Mvk (Mevalonate kinase) in Mus musculus

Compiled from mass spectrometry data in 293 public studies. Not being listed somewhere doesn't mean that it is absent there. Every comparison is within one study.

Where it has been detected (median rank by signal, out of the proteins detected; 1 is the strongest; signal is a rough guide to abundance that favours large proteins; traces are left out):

MIN6 cells | no. 490 of 8300 (1 study)
peripheral nerve | no. 700 of 2900 (1 study)
cultured hippocampal neurons | no. 960 of 4400 (1 study)
primary neurons | no. 1700 of 9200 (1 study)
hippocampal neurons | no. 1600 of 7300 (2 studies, 1400 to 1900)
pancreatic cancer cells | no. 1700 of 7100 (1 study)
epididymal white adipose tissue | no. 1600 of 6200 (3 studies, 1500 to 3300)
sciatic nerve | no. 1600 of 5500 (6 studies, 600 to 2800)
intestinal organoids | no. 1600 of 4600 (3 studies, 1200 to 2300)
visceral adipose tissue | no. 2300 of 8700 (1 study)
hepatocytes | no. 2000 of 6600 (3 studies, 1700 to 4200)
3T3-L1 adipocytes | no. 1400 of 3000 (1 study)
cortex | no. 2100 of 6700 (1 study)
mast cells | no. 2100 of 6600 (1 study)
astrocytes | no. 2200 of 6800 (2 studies, 1700 to 2600)
paw skin | no. 2200 of 6900 (2 studies, 1900 to 2600)
subcutaneous adipose tissue | no. 2100 of 6200 (2 studies, 2100 to 2200)
calvarial osteoblasts | no. 1900 of 4800 (1 study)
podocytes | no. 2400 of 7400 (1 study)
dorsal root ganglion | no. 2500 of 7900 (3 studies, 2100 to 3200)
stomach | no. 2500 of 7700 (3 studies, 2500 to 2800)
Pfa1 cells | no. 1800 of 4100 (1 study)
gastric epithelial cells | no. 1900 of 4400 (1 study)
skin fibroblasts | no. 2100 of 5400 (1 study)
CLU177 cells | no. 1900 of 4100 (1 study)
cortico-hippocampal neurons | no. 1800 of 3800 (1 study)
B cells | no. 2600 of 7500 (1 study)
liver | no. 2200 of 5200 (66 studies, middle half 1600 to 2800)
ML-1 cells | no. 2600 of 7000 (1 study)
gonadal adipose tissue | no. 2500 of 6400 (1 study)
cortical neurons | no. 2400 of 5800 (6 studies, 1400 to 3200)
subcutaneous white adipose tissue | no. 2500 of 6100 (3 studies, 2300 to 3900)
NIH-3T3 cells | no. 2400 of 5300 (6 studies, 1200 to 4300)
LM3 cells | no. 2600 of 5800 (1 study)
lens | no. 1900 of 3100 (2 studies, 1700 to 2100)
neural stem cells | no. 1900 of 3100 (3 studies, 960 to 4000)
embryonic fibroblasts | no. 2800 of 6400 (19 studies, middle half 1900 to 3600)
spinal cord neural stem cells | no. 2500 of 5400 (1 study)
neural progenitor cells | no. 2400 of 4600 (2 studies, 1300 to 3500)
spermatogonia | no. 3000 of 7300 (1 study)
dentate gyrus | no. 2400 of 4700 (1 study)
spinal cord | no. 2100 of 3500 (3 studies, 1700 to 2900)
Paneth cells | no. 2400 of 4600 (1 study)
Paneth cells (Mus musculus with Salmonella enterica) | no. 2400 of 4600 (1 study)
lymph node fibroblastic reticular cells | no. 1900 of 2800 (1 study)
alveolar type 2 cells | no. 2200 of 3700 (1 study)
retinal progenitor cells | no. 2500 of 4700 (1 study)
ovary | no. 3000 of 6900 (2 studies, 2700 to 3300)
cancer-associated fibroblasts | no. 2700 of 5500 (1 study)
Ba/F3 cells | no. 2800 of 5700 (1 study)
midbrain | no. 2600 of 5100 (1 study)
back skin | no. 2200 of 3600 (1 study)
posterior presomitic mesoderm | no. 3300 of 7400 (1 study)
cortical cultures (Mus musculus with Human alphaherpesvirus 1) | no. 2400 of 4100 (1 study)
spinal cord stem cell cultures | no. 2700 of 4900 (1 study)
pancreatic cancer organoids | no. 2700 of 5100 (1 study)
cortical astrocytes | no. 3100 of 6500 (1 study)
hippocampus | no. 2900 of 5800 (15 studies, middle half 2600 to 3500)
iKras PDAC cells | no. 2800 of 5100 (1 study)
large intestine | no. 3300 of 7300 (1 study)
bone marrow neutrophils | no. 2500 of 4200 (1 study)
neural retina | no. 3100 of 6200 (2 studies, 2700 to 3500)
brainstem | no. 2800 of 5000 (2 studies, 1700 to 3900)
primary hepatocytes | no. 2800 of 4900 (2 studies, 2300 to 3300)
prefrontal cortex | no. 3100 of 6200 (1 study)
brain endothelial cells | no. 3400 of 7200 (1 study)
brain | no. 3200 of 6600 (21 studies, middle half 2300 to 3700)
lung | no. 3300 of 7000 (9 studies, middle half 2400 to 4000)
CGR8 cells | no. 3100 of 6000 (1 study)
pancreatic epithelial cells | no. 3000 of 5400 (1 study)
cortical cultures | no. 2600 of 4200 (1 study)
gonadal white adipocytes | no. 3600 of 7600 (1 study)
forebrain | no. 3600 of 7600 (1 study)
adipose tissue | no. 3300 of 6500 (1 study)
somites | no. 3600 of 7500 (1 study)
hypothalamus | no. 3300 of 6600 (2 studies, 3200 to 3500)
colon | no. 3700 of 8200 (4 studies, 3100 to 4800)
glomeruli | no. 4100 of 9700 (1 study)
retina | no. 3200 of 6100 (5 studies, 2500 to 4300)
C2C12 cells | no. 3300 of 6100 (2 studies, 1900 to 4600)
anterior presomitic mesoderm | no. 3700 of 7500 (1 study)
thalamus | no. 4000 of 8800 (1 study)
γδT17 cells | no. 3300 of 6100 (1 study)
intestine | no. 3800 of 8000 (1 study)
mIMCD3 cells | no. 3200 of 5400 (1 study)
kidney glomerulus | no. 4100 of 8800 (1 study)
cerebral cortex | no. 3600 of 6900 (4 studies, 3300 to 4200)
quadriceps muscle | no. 3000 of 4700 (2 studies, 2300 to 3700)
embryo head | no. 3800 of 7400 (1 study)
brown adipose tissue | no. 3500 of 6100 (3 studies, 3300 to 4200)
distal colon | no. 3400 of 6000 (1 study)
nucleus accumbens | no. 3300 of 5400 (1 study)
fibroblasts | no. 4000 of 7900 (1 study)
colon epithelial cells | no. 3900 of 7300 (2 studies, 3500 to 4300)
spermatocytes | no. 3800 of 7000 (1 study)
small cell lung cancer cells | no. 3500 of 5700 (1 study)
testis | no. 4300 of 8900 (2 studies, 3000 to 5700)
lung tumor | no. 3400 of 5500 (1 study)
neocortex | no. 3400 of 5100 (1 study)
muscle stem cells | no. 3600 of 5800 (2 studies, 3200 to 4000)
kidney | no. 4100 of 7700 (6 studies, 3200 to 4900)
MutuDC cells | no. 3800 of 6400 (1 study)
embryonic stem cells | no. 4100 of 7200 (4 studies, 3100 to 4500)
CD4+ T cells | no. 3800 of 6100 (1 study)
Th2 cells | no. 4200 of 7200 (1 study)
cerebellum | no. 3800 of 6000 (5 studies, 2300 to 4600)
striatum | no. 3700 of 5700 (5 studies, 2400 to 5400)
heart | no. 4000 of 6500 (3 studies, 3600 to 4600)
intestinal epithelial cells | no. 4200 of 7300 (1 study)
pluripotent stem cells | no. 4200 of 7000 (1 study)
cytotoxic T cells | no. 4100 of 6800 (3 studies, 3700 to 4400)
Hepa 1-6 cells | no. 4400 of 7800 (1 study)
cardiac outflow tract | no. 4000 of 6200 (1 study)
round spermatids | no. 4300 of 7000 (1 study)
T cells | no. 4400 of 7400 (1 study)
activated B cells | no. 4600 of 7800 (2 studies, 4400 to 4700)
spleen | no. 4800 of 8400 (4 studies, 4200 to 5600)
BV-2 cells | no. 4700 of 8100 (1 study)
head | no. 4000 of 5800 (1 study)
pancreatic islets | no. 4400 of 7200 (2 studies, 4100 to 4700)
lung fibroblasts | no. 4500 of 7100 (1 study)
NSC-34 cells | no. 4300 of 6300 (1 study)
bone marrow-derived macrophages | no. 4600 of 7200 (2 studies, 4200 to 5100)
CD8+ T cells | no. 5000 of 7700 (3 studies, 4300 to 5400)
glomerulus | no. 4900 of 7400 (2 studies, 4000 to 5800)
thoracic aorta | no. 5400 of 7900 (1 study)

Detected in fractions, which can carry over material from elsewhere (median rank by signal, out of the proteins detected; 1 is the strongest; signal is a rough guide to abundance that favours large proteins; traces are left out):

cortical neuron neurites, neurites | no. 630 of 4500 (1 study)
cortical neuron soma, soma | no. 1100 of 5800 (1 study)
bone marrow, cytoplasm | no. 1500 of 8000 (1 study)
liver, nuclear extract | no. 1600 of 6500 (1 study)

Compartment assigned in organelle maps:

cytoplasm | liver

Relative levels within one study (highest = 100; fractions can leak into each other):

liver 100, brain 55, kidney 31
liver 100, stomach 94, subcutaneous white adipose tissue 92, gonadal adipose tissue 89, down to bone marrow 37
fractions of neural stem cells: cytosol 100, whole 53, nucleus 10

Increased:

trametinib plus nintedanib (3 days) vs untreated [secreted proteins in concentrated culture supernatant of mouse 9091 pancreatic cancer cells]: 21× (n=3)
trametinib plus nintedanib (7 days) vs untreated [secreted proteins in concentrated culture supernatant of mouse 9091 pancreatic cancer cells]: 8.1× (n=3)
LPS + IL-4 stimulation vs naive [primary B cells from mouse lymph nodes, activated in culture]: quantified only in LPS + IL-4 (n=3)
LPS and IL-4 (24 h) vs naive [CD19+ B cells sorted from lymph nodes of adult C57BL/6 mice]: 2.3× (n=3)
anti-CD40 + IL-4 (40 h) vs naive [B cells purified from lymph nodes of adult C57BL/6 mice]: 4.9× (n=3)
anti-IgM + anti-CD40 (40 h) vs naive [B cells purified from lymph nodes of adult C57BL/6 mice]: 2.6× (n=3)
anti-IgM + anti-CD40 + IL-4 (40 h) vs naive [B cells purified from lymph nodes of adult C57BL/6 mice]: 4× (n=3)
anti-IgM + IL-4 (40 h) vs naive [B cells purified from lymph nodes of adult C57BL/6 mice]: 4.5× (n=3)
methyl beta-cyclodextrin (24 h) vs vehicle [membrane fraction of bone marrow cells from INR leukemic mice cultured ex vivo]: 1.6× (n=3)
24 h starvation vs untreated [cultured Kras-driven mouse cancer cells (PMXS vector control line)]: 1.4× (n=3)
CD3/CD28 stimulation for 48 h vs not stimulated, Foxk1 knockout [CD8+ T cells from wild-type mice]: 2.8× (n=4)
48 h of epiblast-like cell induction vs untreated [mouse embryonic stem cells (E14TG2a) differentiated towards epiblast-like cells]: 1.5× (n=4)
72 h of epiblast-like cell induction vs untreated [mouse embryonic stem cells (E14TG2a) differentiated towards epiblast-like cells]: 2.1× (n=4)
2i + LIF medium vs serum + LIF medium [46C mouse embryonic stem cells]: 5.2× (n=2)
epiblast-like cells (48 h differentiation) vs naive embryonic stem cells, both wild type [epiblast-like cells differentiated for 48 h from mouse J1 embryonic stem cells vs naive mouse J1 embryonic stem cells cultured in 2i/LIF]: 1.7× (n=3)
48 h vs 0 h [mouse embryonic stem cell-derived gastruloids]: 1.7× (n=3)
72 h vs 0 h [mouse embryonic stem cell-derived gastruloids]: 1.7× (n=3)
96 h vs 0 h [mouse embryonic stem cell-derived gastruloids]: 1.7× (n=3)
120 h vs 0 h [mouse embryonic stem cell-derived gastruloids]: 1.8× (n=3)
differentiated enterocyte-like state (Wnt inhibition with IWP-2) vs crypt-like state (Wnt stimulation with CHIR99021) [mini-gut organoids grown from mouse Lgr5+ intestinal stem cells in Matrigel]: 2.3× (n=3)
differentiated (Wnt inhibition, IWP-2) vs crypt-like (Wnt stimulation, CHIR99021) [mini-gut organoids grown in Matrigel from mouse Lgr5+ intestinal stem cells]: 2.3× (n=3)
4-OHT-induced Cdk8 deletion (Cdk8/19 knockout) vs ethanol vehicle [small intestinal organoids from VillinCreER T2 Cdk8 flox/flox Cdk19 knockout mice]: 1.5× (n=3)
ethanol vs untreated, in Bbs4 knockout cells [mouse kidney medullary (KM) cells]: quantified only in Bbs4 KO EtOH (n=3)
Apc/Smad4 intestinal cancer cachexia vs wild-type littermates, females [liver of C57BL/6N-background mice]: 1.4× (n=2)
Apc/Smad4 intestinal cancer cachexia vs wild-type littermates, males [liver of C57BL/6N-background mice]: 2× (n=2)
SEKI melanoma xenograft cachexia vs tumour-free controls, females [liver of BALB/c nude mice]: 2× (n=2)
SEKI melanoma xenograft cachexia vs tumour-free controls, males [liver of BALB/c nude mice]: 1.7× (n=2)
high-fat diet alternating with ketogenic diet vs high-fat diet alone [liver of adult male C57BL/6J mice]: 1.7× (n=2)
4 weeks vs 1 week of age [liver of C57BL/6J mice]: 2.4× (n=10)
polypharmacy vs untreated control [liver of aged male C57BL/6J mice]: 3.5× (n=8)
treadmill exercise training vs sedentary, both on a high-fat diet [liver of mice]: 1.6× (n=8)
IgE, IL-4 and IL-33 vs untreated [cultured primary mouse mast cells]: 1.5× (n=4)
beta-cell Vps41 knockout vs floxed control [pancreatic islets of female mice]: 1.6× (n=3)
24 h 2D culture of primary hepatocytes vs whole liver [primary hepatocytes isolated from liver of adult male C57BL/6NTac mice and 2D-cultured vs liver of adult male C57BL/6NTac mice]: 3.4× (n=8)
4 weeks vs 1 week of age [spleen of C57BL/6J mice]: 1.7× (n=10)
Mov10l1 conditional knockout vs littermate control [testes of adult mice]: 2.3× (n=5)
NHWD870 (4 mg/kg, 3 weeks) vs untreated [testis of six-week-old male C57 mice]: 1.5× (n=3)

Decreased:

Eif4a1 knockout vs wild type [splenic B cells from Cd23-cre mice activated for 24 h on CD40L-expressing feeder cells with IL-4]: 2.9× (n=3)
FOXO inhibitor vs none, both under mTOR inhibitor for 2 days [single pre-implantation mouse embryos]: 1.7× (n=5)
4 weeks vs 1 week of age [brain of C57BL/6J mice]: 1.9× (n=9)
high-fat diet vs normal chow diet [interscapular brown adipose tissue of mice]: 1.4× (n=4)
wild-type C. rodentium-attached cells (6 dpi) vs uninfected [EpCAM+ colonic epithelial cells sorted from distal colon of C57BL/6 mice]: 1.6× (n=3)
CRM12 C. rodentium-attached cells (6 dpi) vs uninfected [EpCAM+ colonic epithelial cells sorted from distal colon of C57BL/6 mice]: 1.7× (n=3)
CYLD-deficient vs wild-type, day 3 of reprogramming [mouse embryonic fibroblasts and early iPSC colonies during reprogramming with Yamanaka factors]: 1.7× (n=3)
CLPP siRNA vs non-targeting control siRNA [mouse embryonic fibroblasts]: 1.8× (n=4)
2iL to serum/LIF for 1 day vs 2iL [mouse E14Tg2a embryonic stem cells]: quantified only in 2iL ground state (n=3)
Elp3 knockout vs control, both with 50 nM rapamycin [mouse EPP2 pancreatic cancer cells with doxycycline-induced Cas9]: 1.5× (n=5)
medium from Atg7 knockout adipocytes vs medium from wild type adipocytes, both on high-fat diet [medium conditioned for 24 h by gonadal white adipose tissue adipocytes from high-fat-diet-fed mice]: 2.3× (n=4)
CDAHFD vs regular chow [liver of mice]: 1.6× (n=6)
2% cholesterol vs none, both Coasy ASO on CDAHFD [liver of mice]: 4.2× (n=6)
advanced NASH (fibrotic) vs normal [liver of mice]: 3.3× (n=8)
deprescribed polypharmacy vs continued polypharmacy [liver of aged male C57BL/6J mice]: 3.5× (n=8)
high-fat diet vs regular chow diet, 3 months [liver of Ldlr-deficient mice]: 4.2× (n=6)
high-fat diet vs regular chow diet, 6 months [liver of Ldlr-deficient mice]: 8.5× (n=6)
long-acting glucagon analogue vs vehicle, chow diet [liver of mice]: 2.3× (n=4)
fast food-mimicking diet vs low-fat diet, both housed at 22 °C for 24 weeks [liver of adult female mice]: 1.7× (n=6)
high-fat diet vs normal chow diet [liver of mice]: 2.7× (n=8)
day 21 vs day 7 of osteogenic differentiation [matrix vesicles isolated from extracellular matrix of MC3T3-E1 mouse osteoblast cultures]: 2.2× (n=3)
Ndufs4 knockout vs non-targeting control [allograft tumors of mouse melanoma cells grown in C57BL/6 mice]: 1.6× (n=4)
10% vs 1% fetal calf serum (48 h) [mouse NIH 3T3 fibroblasts]: 2.1× (n=3)
valinomycin vs vehicle [mouse NIH-3T3 fibroblasts]: 7.3× (n=3)
14-week-old vs 4-week-old females [sciatic nerve of C57BL/6J mice]: 2.1× (n=3)
hypoxia vs normoxia, wild type [murine T cells]: 1.6× (n=4)

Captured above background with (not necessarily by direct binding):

10 µM sterculic acid vs vehicle, no LPS [streptavidin pull-downs of biotin-tetrazine clicked proteins from mouse DC2.4 dendritic cells]: 3.7× (n=3)

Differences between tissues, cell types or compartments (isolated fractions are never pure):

brain capillary fraction vs whole brain lysate [Mus musculus]: quantified only in whole brain (n=4)
RFP-positive vs reporter-negative cells [FACS-sorted cells from mouse embryonic stem cell-derived gastruloids]: 1.5× higher (n=3)
kidney vs brain [Mus musculus]: 1.8× lower (n=2)
kidney vs liver, ZT4 [Mus musculus nuclear extract]: 5.4× lower (n=3)
kidney vs liver, ZT7 [Mus musculus nuclear extract]: 3.8× lower (n=3)
kidney vs liver, ZT10 [Mus musculus nuclear extract]: 6.1× lower (n=3)
liver vs brain [Mus musculus]: 1.8× higher (n=2)
lung vs liver, ZT7 [Mus musculus nuclear extract]: 2.9× lower (n=3)
lung vs liver, ZT10 [Mus musculus nuclear extract]: 4.7× lower (n=3)
nucleus vs whole cell input [mouse neural stem cells]: 3.9× lower (n=4)
nucleus vs cytosol [mouse neural stem cells]: 7.5× lower (n=4)